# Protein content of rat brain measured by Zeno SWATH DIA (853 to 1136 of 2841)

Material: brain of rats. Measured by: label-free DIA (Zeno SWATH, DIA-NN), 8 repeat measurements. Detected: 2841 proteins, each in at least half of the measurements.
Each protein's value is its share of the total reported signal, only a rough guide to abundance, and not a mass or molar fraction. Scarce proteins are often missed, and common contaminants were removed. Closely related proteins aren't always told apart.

853. Dnaja2: 180 ppm
854. Erc2: 180 ppm
855. Nrxn1: 180 ppm
856. Psmc2: 180 ppm
857. Cyb5r3: 180 ppm
858. Hnrnpm: 180 ppm
859. Sec22b: 180 ppm
860. Psap: 180 ppm
861. Psmc5: 180 ppm
862. Pfkl: 180 ppm
863. Wdr7: 170 ppm
864. Rab21: 170 ppm
865. Optn: 170 ppm
866. Dpp3: 170 ppm
867. Ngef: 170 ppm
868. Rock2: 170 ppm
869. Rps14: 170 ppm
870. Acsbg1: 170 ppm
871. Eif4e: 170 ppm
872. Gpm6b: 170 ppm
873. Lgals1: 170 ppm
874. Psmd11: 170 ppm
875. Pcyox1: 170 ppm
876. Git1: 170 ppm
877. Enoph1: 170 ppm
878. Yars1: 170 ppm
879. Ccdc50: 170 ppm
880. Strap: 170 ppm
881. Psmd2: 170 ppm
882. Mapre1: 170 ppm
883. Cacybp: 170 ppm
884. Scg2: 170 ppm
885. Pdcd6ip: 170 ppm
886. Fah: 170 ppm
887. Nap1l4: 170 ppm
888. Dync1i2: 170 ppm
889. Tagln: 170 ppm
890. Tmem11: 170 ppm
891. Slc17a6: 170 ppm
892. Ddost: 160 ppm
893. Macf1: 160 ppm
894. Flot2: 160 ppm
895. Sfxn1: 160 ppm
896. Ak4: 160 ppm
897. Acat2: 160 ppm
898. Actg2: 160 ppm
899. Psmb2: 160 ppm
900. Lrrc59: 160 ppm
901. Celf2: 160 ppm
902. Ociad1: 160 ppm
903. Svip: 160 ppm
904. Lypla2: 160 ppm
905. Akap7: 160 ppm
906. Eif4h: 160 ppm
907. Aldh9a1: 160 ppm
908. Osbpl1a: 160 ppm
909. Decr1: 160 ppm
910. Sugt1: 160 ppm
911. Mtarc2: 160 ppm
912. Cul3: 160 ppm
913. Cd200: 160 ppm
914. Glrx: 160 ppm
915. Mapk14: 160 ppm
916. Ermn: 160 ppm
917. Ube2i: 160 ppm
918. Ehd1: 160 ppm
919. Cnn3: 160 ppm
920. Pip5k1c: 160 ppm
921. Crkl: 160 ppm
922. Rnh1: 150 ppm
923. Ddah2: 150 ppm
924. Prkar1a: 150 ppm
925. Psmb3: 150 ppm
926. Mpst: 150 ppm
927. Mb: 150 ppm
928. Rogdi: 150 ppm
929. Mt-nd5: 150 ppm
930. Nherf1: 150 ppm
931. Acsf2: 150 ppm
932. Nceh1: 150 ppm
933. Kras: 150 ppm
934. Capns1: 150 ppm
935. Smpd3: 150 ppm
936. Lhpp: 150 ppm
937. Pde2a: 150 ppm
938. Bcas1: 150 ppm
939. Ap1m1: 150 ppm
940. Olfm1: 150 ppm
941. Gsk3b: 150 ppm
942. Ppp4r1: 150 ppm
943. Gsk3a: 150 ppm
944. Ufc1: 150 ppm
945. Mtdh: 150 ppm
946. Arhgef2: 150 ppm
947. Hdhd2: 150 ppm
948. Psme1: 150 ppm
949. Me1: 150 ppm
950. Fbxl16: 150 ppm
951. Atad1: 150 ppm
952. Eif5: 150 ppm
953. Xpo1: 150 ppm
954. Serbp1: 150 ppm
955. Ppp1r9a: 150 ppm
956. Eci2: 140 ppm
957. Pdia6: 140 ppm
958. Psmb6: 140 ppm
959. Vps26a: 140 ppm
960. Gga3: 140 ppm
961. Cntnap1: 140 ppm
962. Syn3: 140 ppm
963. Rpn1: 140 ppm
964. Prep: 140 ppm
965. Abr: 140 ppm
966. Hmgcs1: 140 ppm
967. Hmox2: 140 ppm
968. Cops4: 140 ppm
969. Rpl32: 140 ppm
970. Adh1: 140 ppm
971. Klc1: 140 ppm
972. Cd99l2: 140 ppm
973. Fth1: 140 ppm
974. Prpf19: 140 ppm
975. Sec14l3: 140 ppm
976. Atad3a: 140 ppm
977. Ppfia3: 140 ppm
978. Kif27: 140 ppm
979. Aldh1b1: 140 ppm
980. Slc8a1: 140 ppm
981. Vars1: 140 ppm
982. Rbbp7: 140 ppm
983. Dars1: 140 ppm
984. Wbp2: 140 ppm
985. Gstz1: 140 ppm
986. Clu: 140 ppm
987. Grm2: 140 ppm
988. Cask: 140 ppm
989. Gsta4: 140 ppm
990. Ppp5c: 140 ppm
991. Cc2d1a: 140 ppm
992. Cdipt: 140 ppm
993. Nap1l1: 140 ppm
994. Oscp1: 140 ppm
995. Sumo2: 140 ppm
996. Ptpn11: 140 ppm
997. Stx12: 140 ppm
998. Rgn: 140 ppm
999. Ttr: 140 ppm
1000. Crip1: 140 ppm
1001. Pfdn2: 140 ppm
1002. Fgf12: 140 ppm
1003. Abhd12: 140 ppm
1004. Elavl2: 140 ppm
1005. Ppm1h: 140 ppm
1006. Cacna1a: 140 ppm
1007. Acadl: 140 ppm
1008. Grb2: 140 ppm
1009. Snd1: 130 ppm
1010. Bag6: 130 ppm
1011. Itpr1: 130 ppm
1012. Por: 130 ppm
1013. Ndufa11: 130 ppm
1014. Strn: 130 ppm
1015. Pgp: 130 ppm
1016. Hadh: 130 ppm
1017. Dynlrb1: 130 ppm
1018. Cdv3: 130 ppm
1019. Ptgds: 130 ppm
1020. Ndufv3: 130 ppm
1021. Pdcd6: 130 ppm
1022. Tpp2: 130 ppm
1023. Serpina3l: 130 ppm
1024. Pa2g4: 130 ppm
1025. Lmnb1: 130 ppm
1026. Hibadh: 130 ppm
1027. Arhgef7: 130 ppm
1028. Sparcl1: 130 ppm
1029. Gna11: 130 ppm
1030. Akr1e2: 130 ppm
1031. Ubr5: 130 ppm
1032. Nit1: 130 ppm
1033. Atp6ap1: 130 ppm
1034. Mthfd1: 130 ppm
1035. Mob4: 130 ppm
1036. Calu: 130 ppm
1037. Txnrd2: 130 ppm
1038. Tbca: 130 ppm
1039. Dgkb: 130 ppm
1040. Pex5l: 130 ppm
1041. Kif5b: 130 ppm
1042. Slc4a10: 130 ppm
1043. Dbnl: 130 ppm
1044. Rbmxl1: 130 ppm
1045. Abhd14b: 130 ppm
1046. Trim2: 130 ppm
1047. Dync1i1: 130 ppm
1048. Ptprs: 130 ppm
1049. Syt2: 130 ppm
1050. Exoc4: 130 ppm
1051. Oga: 130 ppm
1052. Timm8a: 130 ppm
1053. Jam3: 130 ppm
1054. Akr1b7: 130 ppm
1055. Gabrg2: 130 ppm
1056. Grpel1: 120 ppm
1057. Carhsp1: 120 ppm
1058. Eml1: 120 ppm
1059. Mgll: 120 ppm
1060. Pdap1: 120 ppm
1061. Tollip: 120 ppm
1062. Ist1: 120 ppm
1063. Capza1: 120 ppm
1064. Snap23: 120 ppm
1065. Rpl30: 120 ppm
1066. Ryr2: 120 ppm
1067. Akap5: 120 ppm
1068. Gcsh: 120 ppm
1069. Fkbp4: 120 ppm
1070. Hnrnpf: 120 ppm
1071. Thop1: 120 ppm
1072. G6pdx: 120 ppm
1073. Shank3: 120 ppm
1074. Ca1: 120 ppm
1075. Ptk2: 120 ppm
1076. Rps10: 120 ppm
1077. Sort1: 120 ppm
1078. Rcn2: 120 ppm
1079. Gabbr1: 120 ppm
1080. Dlgap3: 120 ppm
1081. Eif4a3: 120 ppm
1082. Vps36: 120 ppm
1083. Gng7: 120 ppm
1084. Tmem163: 120 ppm
1085. Stk39: 120 ppm
1086. Snx27: 120 ppm
1087. Ptpmt1: 120 ppm
1088. Calb2: 120 ppm
1089. Grk2: 120 ppm
1090. Rabggta: 120 ppm
1091. Slc24a2: 120 ppm
1092. Rps23: 120 ppm
1093. Pde1c: 120 ppm
1094. Acsl3: 120 ppm
1095. Nlgn3: 120 ppm
1096. Mapk10: 120 ppm
1097. Sec14l2: 120 ppm
1098. Vps29: 120 ppm
1099. Aspa: 120 ppm
1100. Twf1: 120 ppm
1101. Khsrp: 120 ppm
1102. Apoa1: 120 ppm
1103. App: 120 ppm
1104. Pepd: 120 ppm
1105. Elavl1: 120 ppm
1106. Cops2: 120 ppm
1107. Gpx4: 120 ppm
1108. Sdad1: 120 ppm
1109. Paics: 120 ppm
1110. Ppfia4: 120 ppm
1111. Cul5: 120 ppm
1112. GLTP: 120 ppm
1113. Txn2: 120 ppm
1114. Ryr1: 120 ppm
1115. Aldh1l1: 120 ppm
1116. Lrrc57: 120 ppm
1117. Dpp10: 120 ppm
1118. Cops8: 120 ppm
1119. Pnpo: 120 ppm
1120. Cyb5a: 110 ppm
1121. Cav1: 110 ppm
1122. Cds2: 110 ppm
1123. Gmps: 110 ppm
1124. Gnb4: 110 ppm
1125. Txnrd1: 110 ppm
1126. Snrpb: 110 ppm
1127. Sgtb: 110 ppm
1128. Rpn2: 110 ppm
1129. Hexb: 110 ppm
1130. Tuba8: 110 ppm
1131. Itpka: 110 ppm
1132. Gas7: 110 ppm
1133. Snx1: 110 ppm
1134. Ak3: 110 ppm
1135. Usp7: 110 ppm
1136. Inpp5j: 110 ppm